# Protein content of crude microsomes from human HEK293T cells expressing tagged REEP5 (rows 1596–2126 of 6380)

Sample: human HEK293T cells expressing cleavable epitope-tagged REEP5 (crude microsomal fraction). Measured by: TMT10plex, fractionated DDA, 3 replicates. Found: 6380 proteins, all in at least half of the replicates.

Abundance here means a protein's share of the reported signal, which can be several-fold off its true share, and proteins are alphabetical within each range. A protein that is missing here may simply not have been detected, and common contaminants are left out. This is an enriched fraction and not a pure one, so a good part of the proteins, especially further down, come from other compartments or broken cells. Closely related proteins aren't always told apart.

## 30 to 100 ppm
AASDHPPT L-aminoadipate-semialdehyde dehydrogenase-phosphopantetheinyl transferase
AATF Protein AATF
ABCF1 ATP-binding cassette sub-family F member 1
ABCF3 ATP-binding cassette sub-family F member 3
ABHD12 Lysophosphatidylserine lipase ABHD12
ACAD11 Acyl-CoA dehydrogenase family member 11
ACAD9 Complex I assembly factor ACAD9, mitochondrial
ACSL1 Long-chain-fatty-acid--CoA ligase 1
ADAM9 Disintegrin and metalloproteinase domain-containing protein 9
AGK Acylglycerol kinase, mitochondrial
AGO1 Protein argonaute-1
AGO2 Protein argonaute-2
AGPAT3 1-acyl-sn-glycerol-3-phosphate acyltransferase gamma
AHCTF1 Protein ELYS
AK1 Adenylate kinase isoenzyme 1
AKAP1 A-kinase anchor protein 1, mitochondrial
ALCAM CD166 antigen
ALDH16A1 Aldehyde dehydrogenase family 16 member A1
ALDH1B1 Aldehyde dehydrogenase X, mitochondrial
ALDH7A1 Alpha-aminoadipic semialdehyde dehydrogenase
ALG1 Chitobiosyldiphosphodolichol beta-mannosyltransferase
ALYREF THO complex subunit 4
AMFR E3 ubiquitin-protein ligase AMFR
ANAPC5 Anaphase-promoting complex subunit 5
ANP32E Acidic leucine-rich nuclear phosphoprotein 32 family member E
ANXA4 Annexin A4
ANXA7 Annexin A7
AP1M1 AP-1 complex subunit mu-1
AP3M1 AP-3 complex subunit mu-1
APEH Acylamino-acid-releasing enzyme
ARFIP2 Arfaptin-2
ARG1 Arginase-1
ARGLU1 Arginine and glutamate-rich protein 1
ARHGDIA Rho GDP-dissociation inhibitor 1
ARID1A AT-rich interactive domain-containing protein 1A
ARID2 AT-rich interactive domain-containing protein 2
ARMT1 Damage-control phosphatase ARMT1
ASPM Abnormal spindle-like microcephaly-associated protein
ATP11C Phospholipid-transporting ATPase IG
ATP6V0A2 V-type proton ATPase 116 kDa subunit a 2
ATP6V1B2 V-type proton ATPase subunit B, brain isoform
ATRN Attractin
ATXN2L Ataxin-2-like protein
B3GLCT Beta-1,3-glucosyltransferase
BCAS2 Pre-mRNA-splicing factor SPF27
BCS1L Mitochondrial chaperone BCS1
BICD2 Protein bicaudal D homolog 2
BIRC6 Dual E2 ubiquitin-conjugating enzyme/E3 ubiquitin-protein ligase BIRC6
BPTF Nucleosome-remodeling factor subunit BPTF
BRAP BRCA1-associated protein
BRD3 Bromodomain-containing protein 3
BRD4 Bromodomain-containing protein 4
BROX BRO1 domain-containing protein BROX
BTAF1 TATA-binding protein-associated factor 172
BTBD1 BTB/POZ domain-containing protein 1
BTBD2 BTB/POZ domain-containing protein 2
BTF3 Transcription factor BTF3
BUD13 BUD13 homolog
C8orf33 UPF0488 protein C8orf33
CAB39 Calcium-binding protein 39
CANT1 Soluble calcium-activated nucleotidase 1
CAPN1 Calpain-1 catalytic subunit
CARS1 Cysteine--tRNA ligase, cytoplasmic
CBFB Core-binding factor subunit beta
CCDC138 Coiled-coil domain-containing protein 138
CD2BP2 CD2 antigen cytoplasmic tail-binding protein 2
CDC16 Cell division cycle protein 16 homolog
CDC42BPB Serine/threonine-protein kinase MRCK beta
CDK16 Cyclin-dependent kinase 16
CDK9 Cyclin-dependent kinase 9
CDKAL1 Threonylcarbamoyladenosine tRNA methylthiotransferase
CEP131 Centrosomal protein of 131 kDa
CEP350 Centrosome-associated protein 350
CERS2 Ceramide synthase 2
CHD1 Chromodomain-helicase-DNA-binding protein 1
CHD3 Chromodomain-helicase-DNA-binding protein 3
CHD8 Chromodomain-helicase-DNA-binding protein 8
CLASP1 CLIP-associating protein 1
CLASP2 CLIP-associating protein 2
CLCN3 H(+)/Cl(-) exchange transporter 3
CLPB Mitochondrial disaggregase
CLSTN1 Calsyntenin-1
CMTR1 Cap-specific mRNA (nucleoside-2'-O-)-methyltransferase 1
CNDP2 Cytosolic non-specific dipeptidase
CNNM3 Metal transporter CNNM3
CNPY3 Protein canopy homolog 3
COPS6 COP9 signalosome complex subunit 6
COPS8 COP9 signalosome complex subunit 8
CORO1C Coronin-1C
CPNE3 Copine-3
CPSF3 Cleavage and polyadenylation specificity factor subunit 3
CPSF6 Cleavage and polyadenylation specificity factor subunit 6
CPT1A Carnitine O-palmitoyltransferase 1, liver isoform
CRACR2A EF-hand calcium-binding domain-containing protein 4B
CTCF Transcriptional repressor CTCF
CTR9 RNA polymerase-associated protein CTR9 homolog
CTSD Cathepsin D
CUL5 Cullin-5
DAD1 Dolichyl-diphosphooligosaccharide--protein glycosyltransferase subunit DAD1
DAG1 Dystroglycan 1
DBR1 Lariat debranching enzyme
DCAKD Dephospho-CoA kinase domain-containing protein
DCUN1D5 DCN1-like protein 5
DDX41 Probable ATP-dependent RNA helicase DDX41
DDX42 ATP-dependent RNA helicase DDX42
DDX55 ATP-dependent RNA helicase DDX55
DENR Density-regulated protein
DHRS4 Dehydrogenase/reductase SDR family member 4
DHX16 Pre-mRNA-splicing factor ATP-dependent RNA helicase DHX16
DHX29 ATP-dependent RNA helicase DHX29
DHX36 ATP-dependent DNA/RNA helicase DHX36
DIDO1 Death-inducer obliterator 1
DLAT Dihydrolipoyllysine-residue acetyltransferase component of pyruvate dehydrogenase complex, mitochondrial
DNAJC16 DnaJ homolog subfamily C member 16
DNAJC5 DnaJ homolog subfamily C member 5
DNM2 Dynamin-2
DNTTIP2 Deoxynucleotidyltransferase terminal-interacting protein 2
DRG2 Developmentally-regulated GTP-binding protein 2
DTYMK Thymidylate kinase
DYNC1I2 Cytoplasmic dynein 1 intermediate chain 2
EHD3 EH domain-containing protein 3
EIF2B4 Translation initiation factor eIF2B subunit delta
EIF3G Eukaryotic translation initiation factor 3 subunit G
EIF4E Eukaryotic translation initiation factor 4E
ELAC2 Zinc phosphodiesterase ELAC protein 2
ELAVL2 ELAV-like protein 2
ELOB Elongin-B
ELOC Elongin-C
EMC10 ER membrane protein complex subunit 10
EMC3 ER membrane protein complex subunit 3
EML4 Echinoderm microtubule-associated protein-like 4
ENO2 Gamma-enolase
ENPP1 Ectonucleotide pyrophosphatase/phosphodiesterase family member 1
EPB41L5 Band 4.1-like protein 5
EPS15 Epidermal growth factor receptor substrate 15
ERCC6L DNA excision repair protein ERCC-6-like
ESRP2 Epithelial splicing regulatory protein 2
ETFB Electron transfer flavoprotein subunit beta
EXOC4 Exocyst complex component 4
EXOC7 Exocyst complex component 7
EXOSC1 Exosome complex component CSL4
EXOSC7 Exosome complex component RRP42
EXOSC9 Exosome complex component RRP45
EXT2 Exostosin-2
FAM20B Glycosaminoglycan xylosylkinase
FAM50A Protein FAM50A
FAM98A Protein FAM98A
FDFT1 Squalene synthase
FEN1 Flap endonuclease 1
FERMT2 Fermitin family homolog 2
FGFR2 Fibroblast growth factor receptor 2
FGFR3 Fibroblast growth factor receptor 3
FGFR4 Fibroblast growth factor receptor 4
FHL1 Four and a half LIM domains protein 1
FKBP5 Peptidyl-prolyl cis-trans isomerase FKBP5
FKBP7 Peptidyl-prolyl cis-trans isomerase FKBP7
FKRP Ribitol 5-phosphate transferase FKRP
FLVCR1 Choline/ethanolamine transporter FLVCR1
FNDC3A Fibronectin type-III domain-containing protein 3A
FTO Alpha-ketoglutarate-dependent dioxygenase FTO
FYCO1 FYVE and coiled-coil domain-containing protein 1
GABARAPL2 Gamma-aminobutyric acid receptor-associated protein-like 2
GALNT4 Polypeptide N-acetylgalactosaminyltransferase 4
GATAD2A Transcriptional repressor p66-alpha
GBA1 Lysosomal acid glucosylceramidase
GCC2 GRIP and coiled-coil domain-containing protein 2
GDI1 Rab GDP dissociation inhibitor alpha
GEMIN8 Gem-associated protein 8
GFPT2 Glutamine--fructose-6-phosphate aminotransferase [isomerizing] 2
GGCT Gamma-glutamylcyclotransferase
GGCX Vitamin K-dependent gamma-carboxylase
GLA Alpha-galactosidase A
GLB1 Beta-galactosidase
GLG1 Golgi apparatus protein 1
GLMN Glomulin
GLRX5 Glutaredoxin-related protein 5, mitochondrial
GNA11 Guanine nucleotide-binding protein subunit alpha-11
GNB1 Guanine nucleotide-binding protein G(I)/G(S)/G(T) subunit beta-1
GNG12 Guanine nucleotide-binding protein G(I)/G(S)/G(O) subunit gamma-12
GNPAT Dihydroxyacetone phosphate acyltransferase
GNS N-acetylglucosamine-6-sulfatase
GOLGA7 Golgin subfamily A member 7
GOLIM4 Golgi integral membrane protein 4
GPAA1 GPI-anchor transamidase component GPAA1
GSK3A Glycogen synthase kinase-3 alpha
GSR Glutathione reductase, mitochondrial
GSS Glutathione synthetase
GSTP1 Glutathione S-transferase P
GTF3C2 General transcription factor 3C polypeptide 2
GTPBP1 GTP-binding protein 1
GUSB Beta-glucuronidase
HARS2 Histidine--tRNA ligase, mitochondrial
HCCS Holocytochrome c-type synthase
HEATR3 HEAT repeat-containing protein 3
HEBP1 Heme-binding protein 1
HEBP2 Heme-binding protein 2
HELZ Probable helicase with zinc finger domain
HEXA Beta-hexosaminidase subunit alpha
HMG20B SWI/SNF-related matrix-associated actin-dependent regulator of chromatin subfamily E member 1-related
HNRNPUL2 Heterogeneous nuclear ribonucleoprotein U-like protein 2
HPF1 Histone PARylation factor 1
HS6ST2 Heparan-sulfate 6-O-sulfotransferase 2
HSDL2 Hydroxysteroid dehydrogenase-like protein 2
HSPH1 Heat shock protein 105 kDa
HTATIP2 Protein HTATIP2
ICE1 Little elongation complex subunit 1
IFT74 Intraflagellar transport protein 74 homolog
IKBIP Inhibitor of nuclear factor kappa-B kinase-interacting protein
ILKAP Integrin-linked kinase-associated serine/threonine phosphatase 2C
IPO7 Importin-7
IQGAP3 Ras GTPase-activating-like protein IQGAP3
ISG20L2 Interferon-stimulated 20 kDa exonuclease-like 2
ITPRID2 Protein ITPRID2
KCT2 Keratinocyte-associated transmembrane protein 2
KCTD15 BTB/POZ domain-containing protein KCTD15
KDM1A Lysine-specific histone demethylase 1A
KIAA0319L Dyslexia-associated protein KIAA0319-like protein
KIF23 Kinesin-like protein KIF23
KIF3A Kinesin-like protein KIF3A
KIF5A Kinesin heavy chain isoform 5A
KIF5C Kinesin heavy chain isoform 5C
KIF7 Kinesin-like protein KIF7
KLC2 Kinesin light chain 2
KMT2A Histone-lysine N-methyltransferase 2A
KPNA1 Importin subunit alpha-5
KPNA5 Importin subunit alpha-6
KPNA6 Importin subunit alpha-7
KRI1 Protein KRI1 homolog
LAMP1 Lysosome-associated membrane glycoprotein 1
LARS2 Leucine--tRNA ligase, mitochondrial
LCLAT1 Lysocardiolipin acyltransferase 1
LEMD3 Inner nuclear membrane protein Man1
LIG3 DNA ligase 3
LIN7A Protein lin-7 homolog A
LIN7C Protein lin-7 homolog C
LONP1 Lon protease homolog, mitochondrial
LRBA Lipopolysaccharide-responsive and beige-like anchor protein
LRRC1 Leucine-rich repeat-containing protein 1
LRRC40 Leucine-rich repeat-containing protein 40
LSR Lipolysis-stimulated lipoprotein receptor
LUC7L Putative RNA-binding protein Luc7-like 1
MACO1 Macoilin
MAD2L1 Mitotic spindle assembly checkpoint protein MAD2A
MAN1B1 Endoplasmic reticulum mannosyl-oligosaccharide 1,2-alpha-mannosidase
MAP2K2 Dual specificity mitogen-activated protein kinase kinase 2
MAPK1 Mitogen-activated protein kinase 1
MAPK3 Mitogen-activated protein kinase 3
MAPK8 Mitogen-activated protein kinase 8
MAPK9 Mitogen-activated protein kinase 9
MAPRE3 Microtubule-associated protein RP/EB family member 3
MAT2B Methionine adenosyltransferase 2 subunit beta
MAX Protein max
MCCC2 Methylcrotonoyl-CoA carboxylase beta chain, mitochondrial
MCMBP Mini-chromosome maintenance complex-binding protein
MDC1 Mediator of DNA damage checkpoint protein 1
MED23 Mediator of RNA polymerase II transcription subunit 23
MFAP1 Microfibrillar-associated protein 1
MGAT2 Alpha-1,6-mannosyl-glycoprotein 2-beta-N-acetylglucosaminyltransferase
MINPP1 Multiple inositol polyphosphate phosphatase 1
MKRN2 E3 ubiquitin-protein ligase makorin-2
MOSPD2 Motile sperm domain-containing protein 2
MPHOSPH6 M-phase phosphoprotein 6
MPZL1 Myelin protein zero-like protein 1
MRE11 Double-strand break repair protein MRE11
MRPL9 Large ribosomal subunit protein bL9m
MRPS2 Small ribosomal subunit protein uS2m
MRPS22 Small ribosomal subunit protein mS22
MRPS27 Small ribosomal subunit protein mS27
MT-CO2 Cytochrome c oxidase subunit 2
MTA3 Metastasis-associated protein MTA3
MTCH2 Mitochondrial carrier homolog 2
MTCL3 Microtubule cross-linking factor 3
MTR Methionine synthase
MTX1 Metaxin-1
MYO1E Unconventional myosin-Ie
NAP1L4 Nucleosome assembly protein 1-like 4
NARS1 Asparagine--tRNA ligase, cytoplasmic
NCDN Neurochondrin
NCEH1 Neutral cholesterol ester hydrolase 1
NCKAP1 Nck-associated protein 1
NDUFS2 NADH dehydrogenase [ubiquinone] iron-sulfur protein 2, mitochondrial
NEMF Ribosome quality control complex subunit NEMF
NGDN Neuroguidin
NHLRC2 NHL repeat-containing protein 2
NHP2 H/ACA ribonucleoprotein complex subunit 2
NID1 Nidogen-1
NIP7 60S ribosome subunit biogenesis protein NIP7 homolog
NLN Neurolysin, mitochondrial
NOB1 RNA-binding protein NOB1
NOL6 Nucleolar protein 6
NOL8 Nucleolar protein 8
NOTCH2 Neurogenic locus notch homolog protein 2
NPC1 NPC intracellular cholesterol transporter 1
NSD1 Histone-lysine N-methyltransferase, H3 lysine-36 specific
NT5DC1 5'-nucleotidase domain-containing protein 1
NUDT5 ADP-sugar pyrophosphatase
NUP214 Nuclear pore complex protein Nup214
NUP50 Nuclear pore complex protein Nup50
NUP88 Nuclear pore complex protein Nup88
NUTF2 Nuclear transport factor 2
OPA1 Dynamin-like GTPase OPA1, mitochondrial
OTUB1 Ubiquitin thioesterase OTUB1
P3H3 Prolyl 3-hydroxylase 3
PAF1 RNA polymerase II-associated factor 1 homolog
PAG1 Phosphoprotein associated with glycosphingolipid-enriched microdomains 1
PAK2 Serine/threonine-protein kinase PAK 2
PALS2 Protein PALS2
PARP2 Poly [ADP-ribose] polymerase 2
PCID2 PCI domain-containing protein 2
PDE12 2',5'-phosphodiesterase 12
PDE3B cGMP-inhibited 3',5'-cyclic phosphodiesterase 3B
PDHA1 Pyruvate dehydrogenase E1 component subunit alpha, somatic form, mitochondrial
PDLIM5 PDZ and LIM domain protein 5
PFKP ATP-dependent 6-phosphofructokinase, platelet type
PGM3 Phosphoacetylglucosamine mutase
PHF10 PHD finger protein 10
PI4KA Phosphatidylinositol 4-kinase alpha
PIBF1 Progesterone-induced-blocking factor 1
PIK3C2A Phosphatidylinositol 4-phosphate 3-kinase C2 domain-containing subunit alpha
PIK3R2 Phosphatidylinositol 3-kinase regulatory subunit beta
PIP4K2C Phosphatidylinositol 5-phosphate 4-kinase type-2 gamma
PITPNA Phosphatidylinositol transfer protein alpha isoform
PLAA Phospholipase A-2-activating protein
PLEKHG3 Pleckstrin homology domain-containing family G member 3
PLIN3 Perilipin-3
PLK1 Serine/threonine-protein kinase PLK1
PLXNB2 Plexin-B2
PNP Purine nucleoside phosphorylase
POFUT2 GDP-fucose protein O-fucosyltransferase 2
POGLUT1 Protein O-glucosyltransferase 1
POLE DNA polymerase epsilon catalytic subunit A
POLR1B DNA-directed RNA polymerase I subunit RPA2
POLR1D DNA-directed RNA polymerases I and III subunit RPAC2
POLR3C DNA-directed RNA polymerase III subunit RPC3
POMK Protein O-mannose kinase
PPAT Amidophosphoribosyltransferase
PPIE Peptidyl-prolyl cis-trans isomerase E
PPIL1 Peptidyl-prolyl cis-trans isomerase-like 1
PPP4R2 Serine/threonine-protein phosphatase 4 regulatory subunit 2
PPWD1 Peptidylprolyl isomerase domain and WD repeat-containing protein 1
PRAME Melanoma antigen preferentially expressed in tumors
PRDX3 Thioredoxin-dependent peroxide reductase, mitochondrial
PRDX5 Peroxiredoxin-5, mitochondrial
PREP Prolyl endopeptidase
PRKACB cAMP-dependent protein kinase catalytic subunit beta
PRMT3 Protein arginine N-methyltransferase 3
PRPF38B Pre-mRNA-splicing factor 38B
PRPSAP1 Phosphoribosyl pyrophosphate synthase-associated protein 1
PRPSAP2 Phosphoribosyl pyrophosphate synthase-associated protein 2
PRR14L Protein PRR14L
PRRC2B Protein PRRC2B
PRTFDC1 Phosphoribosyltransferase domain-containing protein 1
PSMD10 26S proteasome non-ATPase regulatory subunit 10
PSME3IP1 PSME3-interacting protein
PTGES3 Prostaglandin E synthase 3
PTGFRN Prostaglandin F2 receptor negative regulator
PTPRF Receptor-type tyrosine-protein phosphatase F
PVR Poliovirus receptor
RAB12 Ras-related protein Rab-12
RAB27A Ras-related protein Rab-27A
RAB30 Ras-related protein Rab-30
RAB34 Ras-related protein Rab-34
RAB3A Ras-related protein Rab-3A
RAB3B Ras-related protein Rab-3B
RAB3C Ras-related protein Rab-3C
RAB3GAP1 Rab3 GTPase-activating protein catalytic subunit
RAB3GAP2 Rab3 GTPase-activating protein non-catalytic subunit
RAB43 Ras-related protein Rab-43
RAB9A Ras-related protein Rab-9A
RABL6 Rab-like protein 6
RANBP1 Ran-specific GTPase-activating protein
RANBP3 Ran-binding protein 3
RAP1GDS1 Rap1 GTPase-GDP dissociation stimulator 1
RBBP6 E3 ubiquitin-protein ligase RBBP6
RBM27 RNA-binding protein 27
RBMX2 RNA-binding motif protein, X-linked 2
RECQL ATP-dependent DNA helicase Q1
REEP4 Receptor expression-enhancing protein 4
RETSAT All-trans-retinol 13,14-reductase
RFC1 Replication factor C subunit 1
RFC3 Replication factor C subunit 3
RINT1 RAD50-interacting protein 1
RIOK1 Serine/threonine-protein kinase RIO1
RIOX2 Ribosomal oxygenase 2
RPGRIP1L Protein fantom
RPL38 Large ribosomal subunit protein eL38
RPS21 Small ribosomal subunit protein eS21
RPS5 Small ribosomal subunit protein uS7
RPS6KA1 Ribosomal protein S6 kinase alpha-1
RRAGC Ras-related GTP-binding protein C
RRAS2 Ras-related protein R-Ras2
RTN1 Reticulon-1
RTN3 Reticulon-3
S100A13 Protein S100-A13
SAAL1 Protein SAAL1
SAP18 Histone deacetylase complex subunit SAP18
SAR1A Small COPII coat GTPase SAR1A
SCAMP1 Secretory carrier-associated membrane protein 1
SCAP Sterol regulatory element-binding protein cleavage-activating protein
SEC24C Protein transport protein Sec24C
SEC31A Protein transport protein Sec31A
SEC61A1 Protein transport protein Sec61 subunit alpha isoform 1
SEC61A2 Protein transport protein Sec61 subunit alpha isoform 2
SENP3 Sentrin-specific protease 3
SEPTIN7 Septin-7
SGO2 Shugoshin 2
SGTA Small glutamine-rich tetratricopeptide repeat-containing protein alpha
SH3GL1 Endophilin-A2
SH3GLB1 Endophilin-B1
SLC12A6 Solute carrier family 12 member 6
SLC25A12 Electrogenic aspartate/glutamate antiporter SLC25A12, mitochondrial
SLC25A17 Peroxisomal membrane protein PMP34
SLC37A4 Glucose-6-phosphate exchanger SLC37A4
SLC39A14 Metal cation symporter ZIP14
SLC39A6 Zinc transporter ZIP6
SLC4A2 Anion exchange protein 2
SLC4A7 Sodium bicarbonate cotransporter 3
SLC6A15 Sodium-dependent neutral amino acid transporter B(0)AT2
SMC6 Structural maintenance of chromosomes protein 6
SMCHD1 Structural maintenance of chromosomes flexible hinge domain-containing protein 1
SMN1 Survival motor neuron protein
SMNDC1 Survival of motor neuron-related-splicing factor 30
SNU13 NHP2-like protein 1
SNX12 Sorting nexin-12
SNX3 Sorting nexin-3
SORL1 Sortilin-related receptor
SPART Spartin
SPATS2 Spermatogenesis-associated serine-rich protein 2
SPATS2L SPATS2-like protein
SPG21 Maspardin
SRBD1 S1 RNA-binding domain-containing protein 1
SRFBP1 Serum response factor-binding protein 1
SRP54 Signal recognition particle subunit SRP54
STAG2 Cohesin subunit SA-2
STAT1 Signal transducer and activator of transcription 1-alpha/beta
STK24 Serine/threonine-protein kinase 24
STRN3 Striatin-3
STX3 Syntaxin-3
STXBP1 Syntaxin-binding protein 1
STXBP2 Syntaxin-binding protein 2
SUB1 Activated RNA polymerase II transcriptional coactivator p15
SUCLG2 Succinate--CoA ligase [GDP-forming] subunit beta, mitochondrial
SUMO2 Small ubiquitin-related modifier 2
SUMO3 Small ubiquitin-related modifier 3
SUN2 SUN domain-containing protein 2
SUPT5H Transcription elongation factor SPT5
SYNGR2 Synaptogyrin-2
TACC1 Transforming acidic coiled-coil-containing protein 1
TAF15 TATA-binding protein-associated factor 2N
TAF2 Transcription initiation factor TFIID subunit 2
TBCA Tubulin-specific chaperone A
TCAF1 TRPM8 channel-associated factor 1
TELO2 Telomere length regulation protein TEL2 homolog
TENT4B Terminal nucleotidyltransferase 4B
TEX2 Testis-expressed protein 2
TEX264 Testis-expressed protein 264
THOC1 THO complex subunit 1
THOC5 THO complex subunit 5
THYN1 Thymocyte nuclear protein 1
TIPRL TIP41-like protein
TJP2 Tight junction protein 2
TLK2 Serine/threonine-protein kinase tousled-like 2
TM9SF1 Transmembrane 9 superfamily member 1
TMEM131L Transmembrane protein 131-like
TMEM181 Transmembrane protein 181
TMF1 TATA element modulatory factor
TMX4 Thioredoxin-related transmembrane protein 4
TOM1L2 TOM1-like protein 2
TOMM34 Mitochondrial import receptor subunit TOM34
TOMM70 Mitochondrial import receptor subunit TOM70
TOP1MT DNA topoisomerase I, mitochondrial
TRAM1 Translocating chain-associated membrane protein 1
TRIP13 Pachytene checkpoint protein 2 homolog
TRMT61A tRNA (adenine(58)-N(1))-methyltransferase catalytic subunit TRMT61A
TSG101 Tumor susceptibility gene 101 protein
TSPYL1 Testis-specific Y-encoded-like protein 1
TTLL12 Tubulin--tyrosine ligase-like protein 12
TUBG1 Tubulin gamma-1 chain
TUBGCP3 Gamma-tubulin complex component 3
TWF2 Twinfilin-2
TXNDC11 Thioredoxin domain-containing protein 11
TXNDC12 Thioredoxin domain-containing protein 12
TXNDC9 Thioredoxin domain-containing protein 9
TXNL1 Thioredoxin-like protein 1
TYMS Thymidylate synthase
U2AF2 Splicing factor U2AF 65 kDa subunit
UAP1 UDP-N-acetylhexosamine pyrophosphorylase
UBAP2L Ubiquitin-associated protein 2-like
UBE2G2 Ubiquitin-conjugating enzyme E2 G2
UBE2I SUMO-conjugating enzyme UBC9
UBE3A Ubiquitin-protein ligase E3A
UBE3C Ubiquitin-protein ligase E3C
UBXN8 UBX domain-containing protein 8
UIMC1 BRCA1-A complex subunit RAP80
URB1 Nucleolar pre-ribosomal-associated protein 1
USE1 Vesicle transport protein USE1
USP19 Ubiquitin carboxyl-terminal hydrolase 19
UTP11 Probable U3 small nucleolar RNA-associated protein 11
UTP15 U3 small nucleolar RNA-associated protein 15 homolog
UXS1 UDP-glucuronic acid decarboxylase 1
VAMP2 Vesicle-associated membrane protein 2
VAMP3 Vesicle-associated membrane protein 3
VAMP4 Vesicle-associated membrane protein 4
VANGL1 Vang-like protein 1
VAT1 Synaptic vesicle membrane protein VAT-1 homolog
VEZT Vezatin
VMA21 Vacuolar ATPase assembly integral membrane protein VMA21
VPS25 Vacuolar protein-sorting-associated protein 25
VPS26A Vacuolar protein sorting-associated protein 26A
VPS33B Vacuolar protein sorting-associated protein 33B
VPS45 Vacuolar protein sorting-associated protein 45
VRK2 Serine/threonine-protein kinase VRK2
WDHD1 WD repeat and HMG-box DNA-binding protein 1
WDR3 WD repeat-containing protein 3
WDR44 WD repeat-containing protein 44
WDR5 WD repeat-containing protein 5
WDR75 WD repeat-containing protein 75
XPNPEP3 Xaa-Pro aminopeptidase 3
YEATS4 YEATS domain-containing protein 4
YKT6 Synaptobrevin homolog YKT6
YTHDC2 3'-5' RNA helicase YTHDC2
ZC3H18 Zinc finger CCCH domain-containing protein 18
ZC3HAV1 Zinc finger CCCH-type antiviral protein 1
ZCCHC17 Zinc finger CCHC domain-containing protein 17
ZCCHC3 Zinc finger CCHC domain-containing protein 3
ZHX1 Zinc fingers and homeoboxes protein 1
ZNF281 Zinc finger protein 281
ZNF768 Zinc finger protein 768
ZNF800 Zinc finger protein 800
ZPR1 Zinc finger protein ZPR1
ZZEF1 Zinc finger ZZ-type and EF-hand domain-containing protein 1